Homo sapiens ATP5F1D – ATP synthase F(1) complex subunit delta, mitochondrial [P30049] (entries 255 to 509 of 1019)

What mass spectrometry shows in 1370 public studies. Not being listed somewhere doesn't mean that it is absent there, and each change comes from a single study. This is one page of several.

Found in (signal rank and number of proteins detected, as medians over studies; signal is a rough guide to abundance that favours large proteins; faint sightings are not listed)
• placental villi — rank 610 of 3200 (1 study)
• Jurkat cells — rank 860 of 6300 (14 studies, middle half 500 to 1100)
• PC-3 cells — rank 880 of 6600 (8 studies, middle half 730 to 1000)
• ovary — rank 650 of 3600 (2 studies, 620 to 680)
• Panc-1 cells — rank 860 of 6200 (6 studies, 460 to 3300)
• SaOS-2 cells — rank 800 of 5400 (2 studies, 73 to 1500)
• iPSC-derived neural stem cells (Homo sapiens with Zika virus) — rank 420 of 1500 (1 study)
• VCaP cells — rank 870 of 6300 (2 studies, 160 to 1600)
• brainstem — rank 700 of 4000 (1 study)
• SCC-25 cells — rank 630 of 3300 (1 study)
• MD55A3 cells — rank 960 of 7700 (1 study)
• epidermis of skin equivalent — rank 670 of 3700 (1 study)
• monocyte-derived mature dendritic cells — rank 690 of 3900 (1 study)
• HSC-6 cells — rank 630 of 3200 (1 study)
• placental villi (Homo sapiens with Zika virus) — rank 630 of 3200 (1 study)
• 22Rv1 cells — rank 800 of 5100 (8 studies, middle half 610 to 1100)
• monocyte-derived mature dendritic cells (Homo sapiens with Human alphaherpesvirus 1) — rank 690 of 3900 (1 study)
• A549 cells — rank 880 of 6200 (28 studies, middle half 560 to 2100)
• ascending colon — rank 530 of 2300 (1 study)
• ML-2 cells — rank 850 of 5800 (1 study)
• MCF7 cells — rank 740 of 4400 (28 studies, middle half 540 to 1500)
• OVCAR-3 cells — rank 960 of 7300 (3 studies, 160 to 1100)
• MelJuSo cells — rank 800 of 5000 (2 studies, 470 to 1100)
• exocrine pancreas parenchyma — rank 560 of 2500 (1 study)
• esophageal epithelium — rank 560 of 2500 (1 study)
• liver — rank 770 of 4700 (21 studies, middle half 380 to 970)
• iPSC-derived cardiomyocyte differentiation culture — rank 750 of 4400 (1 study)
• stem cell-derived islets — rank 780 of 4700 (1 study)
• SNU-387 cells — rank 920 of 6300 (2 studies, 530 to 1300)
• T47D cells — rank 800 of 4800 (7 studies, 170 to 3700)
• SH-SY5Y cells — rank 970 of 7100 (14 studies, middle half 730 to 1400)
• intestine — rank 560 of 2400 (2 studies, 180 to 950)
• induced pluripotent stem cells — rank 990 of 7200 (17 studies, middle half 840 to 1300)
• pancreatic islets — rank 800 of 4700 (3 studies, 480 to 1500)
• double-positive cells — rank 890 of 5800 (1 study)
• coronary artery endothelial cells — rank 740 of 3900 (4 studies, 420 to 1700)
• aortic endothelial cells — rank 930 of 6100 (2 studies, 560 to 1300)
• gastric cancer cell lines — rank 1000 of 7500 (1 study)
• MIA PaCa-2 cells — rank 850 of 5100 (13 studies, middle half 600 to 1100)
• epidermis — rank 610 of 2600 (1 study)
• THP-1 macrophages — rank 830 of 4800 (9 studies, middle half 420 to 1000)
• pancreas — rank 810 of 4500 (5 studies, 220 to 2200)
• QBI-293 cells — rank 1000 of 7000 (1 study)
• EA.hy926 cells — rank 1100 of 7900 (2 studies, 670 to 1500)
• NT2 cells — rank 940 of 6100 (2 studies, 840 to 1000)
• appendix — rank 540 of 2000 (1 study)
• HT-29 cells — rank 1000 of 7100 (6 studies, 560 to 2300)
• Expi293F cells — rank 700 of 3400 (1 study)
• RD cells — rank 1100 of 7700 (2 studies, 960 to 1200)
• hTERT RPE-1 cells — rank 1000 of 7100 (3 studies, 420 to 3400)
• SK-N-BE(2)-C cells — rank 840 of 4700 (1 study)
• outer foreskin — rank 300 of 600 (1 study)
• skin — rank 680 of 3100 (10 studies, middle half 390 to 970)
• inner foreskin — rank 290 of 580 (1 study)
• SK-MEL-28 cells — rank 1000 of 7000 (2 studies, 810 to 1200)
• ovarian tumor — rank 1000 of 7300 (3 studies, 400 to 1200)
• HL-60 cells — rank 910 of 5500 (4 studies, 640 to 2400)
• iPSC-derived astrocytes — rank 1000 of 6800 (4 studies, 600 to 1200)
• HEK293T cells — rank 900 of 5400 (42 studies, middle half 640 to 1600)
• BEAS-2B cells — rank 510 of 1700 (2 studies, 360 to 670)
• 451Lu cells — rank 780 of 4000 (1 study)
• lung alveoli — rank 510 of 1700 (1 study)
• brainstem organoids — rank 680 of 3000 (1 study)
• Calu-3 cells (Homo sapiens with Severe acute respiratory syndrome coronavirus 2) — rank 1100 of 7400 (4 studies, 620 to 3500)
• patient-derived tumoroids — rank 1000 of 6600 (1 study)
• cerebellar white matter — rank 370 of 890 (1 study)
• coronary artery smooth muscle cells — rank 750 of 3600 (2 studies, 640 to 860)
• Burkitt lymphoma tumor — rank 870 of 4900 (1 study)
• iPSC-derived midbrain progenitor cells — rank 1000 of 6700 (1 study)
• PeTa cells — rank 760 of 3700 (1 study)
• medial ganglionic eminence — rank 350 of 760 (1 study)
• UM-UC-3 cells — rank 910 of 5200 (1 study)
• RPE1 cells — rank 780 of 3800 (4 studies, 370 to 3600)
• epidermal keratinocytes — rank 650 of 2600 (2 studies, 440 to 850)
• LUHMES cells — rank 880 of 4700 (2 studies, 760 to 1000)
• brown adipocytes — rank 710 of 3100 (1 study)
• U-87 MG cells — rank 1100 of 7400 (3 studies, 590 to 1200)
• bronchial epithelial cells — rank 780 of 3600 (2 studies, 570 to 980)
• adipose-derived stem cells — rank 720 of 3100 (1 study)
• induced neurons — rank 990 of 5900 (5 studies, 420 to 2500)
• U251 cells — rank 960 of 5400 (3 studies, 410 to 1500)
• KMS-34 cells — rank 890 of 4700 (1 study)
• bone marrow plasma cells — rank 920 of 4900 (2 studies, 360 to 1500)
• hippocampus — rank 840 of 4100 (3 studies, 97 to 1200)
• THP-1 cells (Homo sapiens with Mycobacterium marinum) — rank 730 of 3100 (1 study)
• HEL92.1.7 cells — rank 1000 of 5800 (1 study)
• small airway — rank 680 of 2600 (1 study)
• peripheral blood leukemia cells — rank 990 of 5600 (3 studies, 940 to 1100)
• CCRF-CEM cells — rank 800 of 3600 (1 study)
• A375 cells — rank 1000 of 5800 (15 studies, middle half 750 to 1900)
• Kasumi-1 cells — rank 890 of 4500 (3 studies, 520 to 1500)
• cortex-derived Silk-Ovarioids — rank 320 of 580 (1 study)
• nasal epithelium ALI culture (Homo sapiens with Severe acute respiratory syndrome coronavirus 2) — rank 880 of 4300 (1 study)
• Tig120 fibroblasts — rank 790 of 3500 (1 study)
• pancreatic cancer cell lines — rank 800 of 3500 (1 study)
• stratum corneum — rank 800 of 3500 (1 study)
• HPB-ALL cells — rank 770 of 3200 (1 study)
• H292 cells — rank 560 of 1700 (1 study)
• hepatic progenitor cells — rank 790 of 3400 (1 study)
• dental pulp stem cells — rank 900 of 4400 (1 study)
• glioma stem cells — rank 1200 of 7000 (3 studies, 320 to 2300)
• dermal fibroblasts — rank 980 of 5000 (9 studies, middle half 810 to 2100)
• Ishikawa cells — rank 870 of 3900 (1 study)
• colon organoids — rank 800 of 3300 (3 studies, 220 to 1200)
• monocyte-derived dendritic cells — rank 640 of 2100 (1 study)
• RS4;11 cells — rank 1100 of 5800 (1 study)
• differentiated neural progenitor cells — rank 1100 of 5900 (1 study)
• PLB-985 cells — rank 1100 of 5900 (1 study)
• tumor-associated macrophages — rank 950 of 4700 (2 studies, 82 to 1800)
• iPSC-derived neural stem cells — rank 540 of 1500 (1 study)
• WM239A cells — rank 1200 of 7200 (1 study)
• circulating osteoprogenitor cells — rank 750 of 2900 (1 study)
• LN-18 cells — rank 670 of 2300 (1 study)
• AGS cells — rank 1000 of 5300 (3 studies, 640 to 1400)
• lymph node — rank 640 of 2000 (1 study)
• bronchoalveolar lavage fluid — rank 960 of 4600 (1 study)
• HUVEC — rank 1100 of 6300 (6 studies, 530 to 3500)
• Mono-Mac-6 cells — rank 1100 of 6000 (1 study)
• olfactory neuroepithelial cells — rank 770 of 2900 (1 study)
• thyroid — rank 620 of 1900 (2 studies, 530 to 720)
• medulla-derived Silk-Ovarioids — rank 340 of 580 (1 study)
• glomeruli — rank 570 of 1600 (3 studies, 410 to 930)
• HFF-1 cells — rank 980 of 4700 (4 studies, 190 to 1400)
• 1411H cells — rank 650 of 2100 (1 study)
• muscle-tendon tissue — rank 780 of 3000 (1 study)
• WaGa cells (Homo sapiens with Merkel cell polyomavirus) — rank 930 of 4200 (1 study)
• breast tumor — rank 820 of 3200 (9 studies, middle half 360 to 1200)
• subplate — rank 420 of 830 (1 study)
• HepAD38 cells — rank 960 of 4400 (1 study)
• DU145 cells — rank 1100 of 6200 (2 studies, 1000 to 1300)
• colorectal tumor — rank 920 of 4000 (5 studies, 280 to 1200)
• mature monocyte-derived dendritic cells (Homo sapiens with human herpesvirus 2) — rank 900 of 3800 (1 study)
• HSB-2 cells — rank 840 of 3300 (1 study)
• differentiated SH-SY5Y cells — rank 530 of 1300 (1 study)
• oral squamous cell carcinoma tissue — rank 600 of 1700 (1 study)
• SD-1 cells — rank 1100 of 5700 (1 study)
• ME-1 cells — rank 1100 of 5800 (1 study)
• neuroepithelial stem cells — rank 830 of 3200 (1 study)
• Hs 766T cells — rank 710 of 2400 (2 studies, 640 to 790)
• hESC-derived organoids — rank 1200 of 7200 (1 study)
• seminal vesicle — rank 630 of 1800 (1 study)
• KARPAS-45 cells — rank 850 of 3400 (1 study)
• CD8+ T cell clones — rank 780 of 2800 (1 study)
• peripheral blood AML blasts — rank 1100 of 5500 (1 study)
• cerebellar cortex — rank 410 of 790 (1 study)
• saliva — rank 510 of 1200 (1 study)
• bronchial epithelial cells (Homo sapiens with Severe acute respiratory syndrome coronavirus 2) — rank 1100 of 5400 (1 study)
• SW620 cells — rank 1000 of 5000 (4 studies, 820 to 2000)
• skin dermal-epidermal junction — rank 450 of 920 (1 study)
• aortic smooth muscle cells — rank 1100 of 5300 (1 study)
• SW48 cells — rank 860 of 3400 (1 study)
• hepatocytes — rank 880 of 3500 (7 studies, 360 to 1300)
• MDA-MB-436 cells — rank 600 of 1600 (1 study)
• dorsal subventricular zone — rank 420 of 770 (1 study)
• PEER cells — rank 870 of 3400 (1 study)
• ALL-SIL cells — rank 860 of 3300 (1 study)
• pancreatic stroma — rank 670 of 2000 (1 study)
• nasal epithelium ALI culture — rank 980 of 4300 (1 study)
• fibroblasts — rank 1000 of 4700 (4 studies, 570 to 1600)
• astrocytes — rank 950 of 4000 (3 studies, 630 to 2200)
• JeKo-1 cells — rank 1100 of 5500 (1 study)
• proximal tubular epithelial cells — rank 1200 of 6400 (1 study)
• C1R cells — rank 720 of 2200 (1 study)
• DAOY cells — rank 1200 of 5900 (2 studies, 840 to 1500)
• Ewing sarcoma cells — rank 1300 of 7300 (1 study)
• induced regulatory T cells — rank 900 of 3500 (1 study)
• MKL-1 cells (Homo sapiens with Merkel cell polyomavirus) — rank 960 of 3900 (1 study)
• lung microvascular endothelial cells — rank 1000 of 4600 (1 study)
• HCT116 cells — rank 1100 of 5100 (30 studies, middle half 480 to 1400)
• lateral ganglionic eminence — rank 430 of 770 (1 study)
• lung — rank 850 of 3100 (9 studies, middle half 490 to 950)
• AMO-1 cells — rank 970 of 3900 (2 studies, 160 to 1800)
• striatum — rank 450 of 840 (1 study)
• breast — rank 790 of 2600 (5 studies, 450 to 2400)
• articular chondrocytes — rank 980 of 4000 (2 studies, 430 to 1500)
• ERα-CALUX cells — rank 1100 of 4700 (1 study)
• HBEC3-KT cells — rank 1100 of 4600 (1 study)
• bronchial epithelial cells (Homo sapiens with Severe acute respiratory syndrome-related coronavirus) — rank 1200 of 5400 (1 study)
• embryonic stem cells — rank 1300 of 7100 (6 studies, 330 to 5400)
• DLD-1 cells — rank 970 of 3800 (9 studies, middle half 760 to 1400)
• mature monocyte-derived dendritic cells (Homo sapiens with human herpesvirus 1) — rank 970 of 3800 (1 study)
• HPNE cells — rank 1100 of 4900 (1 study)
• SK-N-BE(2) cells — rank 1300 of 6600 (2 studies, 320 to 2200)
• glioblastoma — rank 860 of 2900 (6 studies, 560 to 3200)
• platelets — rank 820 of 2600 (6 studies, 310 to 1000)
• nasal mucosa — rank 470 of 860 (1 study)
• HaCaT cells — rank 910 of 3200 (8 studies, middle half 430 to 1400)
• PEO1 cells — rank 1300 of 6300 (1 study)
• pancreatic tumor epithelium — rank 910 of 3200 (1 study)
• monocytes — rank 870 of 2900 (4 studies, 440 to 1200)
• colon submucosa/wall — rank 890 of 3000 (1 study)
• dermis — rank 690 of 1800 (2 studies, 410 to 960)
• activated CD4+ T cells — rank 950 of 3400 (1 study)
• LS1034 cells — rank 1400 of 7900 (1 study)
• HSMM-C3 cells — rank 1000 of 4100 (1 study)
• KYSE-270 cells — rank 1500 of 8300 (1 study)
• H4 neuroglioma cells — rank 960 of 3500 (1 study)
• infrarenal aorta — rank 790 of 2300 (1 study)
• left atrial appendage — rank 760 of 2200 (1 study)
• DKFZ-BT40 cells — rank 1200 of 5600 (1 study)
• MOLT-16 cells — rank 960 of 3400 (1 study)
• lung airway cells — rank 640 of 1500 (1 study)
• bone marrow — rank 1000 of 3800 (2 studies, 910 to 1100)
• skull — rank 1100 of 4200 (2 studies, 300 to 1800)
• LS180 cells — rank 1700 of 11000 (1 study)
• umbilical vein endothelial cells — rank 1200 of 5400 (5 studies, 490 to 1800)
• KG-1a cells — rank 1300 of 6000 (1 study)
• SUIT-2 cells — rank 770 of 2100 (1 study)
• SW480 cells — rank 1400 of 6500 (7 studies, 280 to 2400)
• MM6 cells — rank 1300 of 5900 (1 study)
• honeycomb cyst airway — rank 1000 of 3500 (1 study)
• diffuse intrinsic pontine glioma cells — rank 870 of 2600 (1 study)
• epithelium overlying fibroblastic foci — rank 860 of 2500 (1 study)
• ACHN cells — rank 1000 of 3400 (1 study)
• T24 cells — rank 1100 of 4400 (4 studies, 530 to 2100)
• medulla oblongata — rank 930 of 2900 (1 study)
• retina — rank 1100 of 4100 (2 studies, 840 to 1400)
• cartilage chondrocytes — rank 960 of 3100 (1 study)
• Ramos cells — rank 1200 of 4500 (5 studies, 410 to 2600)
• prostate — rank 870 of 2500 (3 studies, 180 to 1100)
• alveoli — rank 650 of 1400 (1 study)
• cortical neurons — rank 800 of 2200 (1 study)
• P12-ICHIKAWA cells — rank 1000 of 3300 (1 study)
• SKM-1 cells — rank 1300 of 6000 (1 study)
• HPAF-II cells — rank 1200 of 4900 (1 study)
• CD8+ T cells — rank 850 of 2400 (4 studies, 440 to 1300)
• KG-1 cells — rank 1400 of 6000 (1 study)
• mature monocyte-derived dendritic cells — rank 1100 of 3800 (1 study)
• OSU-CLL cells — rank 520 of 840 (1 study)
• LNCaP AI cells — rank 1500 of 6700 (1 study)
• lung tumor — rank 1200 of 4700 (5 studies, 450 to 2800)
• pancreatic tumor — rank 1600 of 7600 (3 studies, 1300 to 3000)
• aortic valve — rank 1100 of 3800 (1 study)
• cultured cancer cells — rank 1600 of 8300 (1 study)
• EOL-1 cells — rank 1400 of 5900 (1 study)
• tumor pericytes — rank 1300 of 5600 (1 study)
• Hs 578T cells — rank 1400 of 5800 (1 study)
• paraganglioma — rank 1100 of 3500 (1 study)
• U2OS cells — rank 1300 of 5000 (17 studies, middle half 1000 to 1900)
• endometrium — rank 1100 of 4000 (1 study)
• RPTEC/TERT1 cells — rank 1200 of 4000 (1 study)
• RCC4 cells — rank 1500 of 6300 (1 study)
• peripheral blood mononuclear cells — rank 1400 of 6100 (4 studies, 180 to 2300)
• cerebral organoids — rank 1400 of 5700 (8 studies, middle half 840 to 1900)
• HFF-1 cells (Homo sapiens with Human betaherpesvirus 5) — rank 1300 of 5100 (1 study)
• neural stem cell spheroids — rank 960 of 2600 (1 study)
• dental pulp — rank 550 of 870 (1 study)
• memory T cells — rank 1400 of 5500 (1 study)
• carotid atherosclerotic plaque — rank 1200 of 4400 (1 study)
• A549 cells (Homo sapiens with Influenza B virus) — rank 1400 of 5300 (1 study)
• maternal-fetal contact region — rank 650 of 1200 (1 study)
• visceral adipose tissue — rank 890 of 2300 (3 studies, 520 to 1600)
• MDA-MB-231 cells — rank 1200 of 4100 (30 studies, middle half 830 to 1900)
• SK-HEP-1 cells — rank 1100 of 3600 (1 study)
• PNT1A cells — rank 1400 of 5300 (1 study)